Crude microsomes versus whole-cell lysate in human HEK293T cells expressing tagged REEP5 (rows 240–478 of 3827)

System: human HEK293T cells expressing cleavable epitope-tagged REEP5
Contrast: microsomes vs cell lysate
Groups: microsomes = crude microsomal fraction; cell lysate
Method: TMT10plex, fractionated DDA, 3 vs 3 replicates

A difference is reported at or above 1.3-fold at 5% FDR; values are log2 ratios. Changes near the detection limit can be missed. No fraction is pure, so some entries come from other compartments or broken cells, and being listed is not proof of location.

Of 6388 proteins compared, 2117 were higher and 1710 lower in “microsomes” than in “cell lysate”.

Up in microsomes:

| symbol | log2 fold change |
| --- | --- |
| CCDC86 | +1.9 |
| SRSF6 | +1.9 |
| LMAN2 | +1.9 |
| HABP4 | +1.9 |
| TMED9 | +1.9 |
| RPL3L | +1.9 |
| MBOAT2 | +1.9 |
| RPS6 | +1.9 |
| LMBRD2 | +1.9 |
| TMEM134 | +1.9 |
| NSF | +1.9 |
| ZCCHC7 | +1.9 |
| TMEM209 | +1.9 |
| GALNT4 | +1.9 |
| RBM28 | +1.9 |
| TMEM9B | +1.9 |
| ZC3H8 | +1.8 |
| FTSJ3 | +1.8 |
| TMEM87A | +1.8 |
| RPL24 | +1.8 |
| GOSR2 | +1.8 |
| SRSF4 | +1.8 |
| RPL10 | +1.8 |
| SEMA4C | +1.8 |
| SRSF5 | +1.8 |
| INA | +1.8 |
| NUCB1 | +1.8 |
| STX8 | +1.8 |
| C8orf33 | +1.8 |
| SCAMP3 | +1.8 |
| SCAMP1 | +1.8 |
| STX12 | +1.8 |
| FRRS1 | +1.8 |
| PRKCQ | +1.8 |
| BRIX1 | +1.8 |
| NIFK | +1.8 |
| GTPBP4 | +1.8 |
| CERK | +1.8 |
| NOP2 | +1.8 |
| DDX31 | +1.8 |
| MAN2A1 | +1.8 |
| VTI1A | +1.8 |
| H1-5 | +1.8 |
| ZFP62 | +1.8 |
| ECEL1 | +1.8 |
| SLC30A7 | +1.8 |
| UBE2G2 | +1.8 |
| SLC10A4 | +1.8 |
| TMEM165 | +1.8 |
| ABCC5 | +1.8 |
| HNRNPC | +1.8 |
| CASC3 | +1.8 |
| CERS1 | +1.8 |
| RAB11FIP1 | +1.8 |
| EFCAB14 | +1.8 |
| ATP2C1 | +1.8 |
| GEMIN8 | +1.8 |
| BTBD1 | +1.8 |
| ALG9 | +1.8 |
| STEAP3 | +1.8 |
| ZFX | +1.8 |
| TMED5 | +1.7 |
| RPGRIP1L | +1.7 |
| RPS15A | +1.7 |
| CHST3 | +1.7 |
| SLC38A2 | +1.7 |
| MOV10 | +1.7 |
| RPS23 | +1.7 |
| NOC3L | +1.7 |
| SDF4 | +1.7 |
| LNPEP | +1.7 |
| NEFL | +1.7 |
| TSPAN31 | +1.7 |
| SPCS3 | +1.7 |
| ATP6V0D1 | +1.7 |
| SEC62 | +1.7 |
| RPL39 | +1.7 |
| MAN1B1 | +1.7 |
| GPATCH4 | +1.7 |
| SEC61beta_bait | +1.7 |
| DDOST | +1.7 |
| RPF2 | +1.7 |
| MFSD4B | +1.7 |
| TMEM201 | +1.7 |
| B4GALT1 | +1.7 |
| GOLGA5 | +1.7 |
| GNL2 | +1.7 |
| GNL3L | +1.7 |
| TMED1 | +1.7 |
| KNOP1 | +1.7 |
| TMEM63B | +1.7 |
| CLINT1 | +1.7 |
| MAN1A1 | +1.7 |
| TMED2 | +1.7 |
| ZBTB11 | +1.7 |
| ZMPSTE24 | +1.7 |
| CSGALNACT2 | +1.7 |
| RAB11FIP5 | +1.7 |
| ATP8A1 | +1.7 |
| KCT2 | +1.7 |
| GHDC | +1.7 |
| PWP1 | +1.7 |
| CCDC61 | +1.7 |
| MYO5A | +1.7 |
| TMX1 | +1.7 |
| NOC2L | +1.7 |
| TMBIM6 | +1.7 |
| PLEKHG3 | +1.7 |
| NEFM | +1.7 |
| HMGB3 | +1.7 |
| NOP16 | +1.7 |
| MYBBP1A | +1.7 |
| COMT | +1.7 |
| GNPTG | +1.7 |
| IGF2BP3 | +1.7 |
| SLC9A8 | +1.7 |
| CHST14 | +1.7 |
| RPS11 | +1.7 |
| RNF145 | +1.7 |

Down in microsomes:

| gene name | log2 fold change |
| --- | --- |
| TIMM44 | -1.4 |
| MRPS27 | -1.4 |
| MRPS23 | -1.4 |
| DBT | -1.4 |
| POLDIP2 | -1.4 |
| METTL15 | -1.4 |
| MTG1 | -1.4 |
| COX5B | -1.4 |
| UQCRB | -1.3 |
| SDHB | -1.3 |
| PDHA1 | -1.3 |
| PTPRS | -1.3 |
| MRPL12 | -1.3 |
| ATP5PB | -1.3 |
| PNPT1 | -1.3 |
| PHB2 | -1.3 |
| ATP5PD | -1.3 |
| PRCC | -1.3 |
| TMSB10 | -1.3 |
| FDXR | -1.3 |
| NADK2 | -1.3 |
| NT5DC2 | -1.3 |
| PHB1 | -1.3 |
| OSGEPL1 | -1.3 |
| SHMT2 | -1.3 |
| NDUFS6 | -1.3 |
| PYCR1 | -1.3 |
| BCAT2 | -1.3 |
| GATD3B | -1.3 |
| ECI1 | -1.3 |
| MRPS34 | -1.3 |
| BAX | -1.3 |
| MRPS2 | -1.3 |
| MICU2 | -1.3 |
| MTPAP | -1.2 |
| NDUFA10 | -1.2 |
| NDUFAF1 | -1.2 |
| L2HGDH | -1.2 |
| ABHD10 | -1.2 |
| DLST | -1.2 |
| ETFDH | -1.2 |
| SUCLG1 | -1.2 |
| SET | -1.2 |
| COX6C | -1.2 |
| ATAD3B | -1.2 |
| YARS2 | -1.2 |
| ATAD3A | -1.2 |
| ZRANB2 | -1.2 |
| IDH2 | -1.2 |
| MRPL14 | -1.2 |
| BCKDHA | -1.2 |
| SH3GL1 | -1.2 |
| MRPS6 | -1.2 |
| RMDN1 | -1.2 |
| IRF2BP2 | -1.2 |
| CDK5RAP1 | -1.2 |
| TIMM50 | -1.2 |
| ETFB | -1.2 |
| HIBCH | -1.2 |
| HADHB | -1.2 |
| NIPSNAP1 | -1.2 |
| MT-CO2 | -1.2 |
| SPRYD4 | -1.2 |
| ALDH18A1 | -1.2 |
| ATP5F1C | -1.2 |
| MTPN | -1.2 |
| TP53BP1 | -1.2 |
| TOMM5 | -1.1 |
| MRPS22 | -1.1 |
| ACOT9 | -1.1 |
| IMMT | -1.1 |
| TTC19 | -1.1 |
| DDX28 | -1.1 |
| HADHA | -1.1 |
| ALDH6A1 | -1.1 |
| CLPB | -1.1 |
| OGDHL | -1.1 |
| NDUFV2 | -1.1 |
| MRPL45 | -1.1 |
| ATP5MG | -1.1 |
| NFU1 | -1.1 |
| MRPS9 | -1.1 |
| ACSF2 | -1.1 |
| SDHA | -1.1 |
| MRPL46 | -1.1 |
| GRPEL2 | -1.1 |
| RNF14 | -1.1 |
| C12orf57 | -1.1 |
| AGK | -1.1 |
| FARS2 | -1.1 |
| ACADS | -1.1 |
| ARHGEF18 | -1.1 |
| MRPS5 | -1.1 |
| MRPL1 | -1.1 |
| TMEM126A | -1.1 |
| TST | -1.1 |
| BNIP2 | -1.1 |
| GFM1 | -1.1 |
| GATC | -1.1 |
| KIF23 | -1.1 |
| ATPAF1 | -1.1 |
| XIAP | -1.1 |
| IKBKB | -1.1 |
| APOO | -1.1 |
| OPTN | -1.1 |
| POU2F1 | -1.1 |
| PCCA | -1.1 |
| TRMT10C | -1.0 |
| GPD2 | -1.0 |
| ARMC6 | -1.0 |
| AK4 | -1.0 |
| ACAD9 | -1.0 |
| HSP90AA1 | -1.0 |
| AIFM1 | -1.0 |
| MTFMT | -1.0 |
| MARS2 | -1.0 |
| MTO1 | -1.0 |
| MTRF1 | -1.0 |
| CARS2 | -1.0 |
| PSPC1 | -1.0 |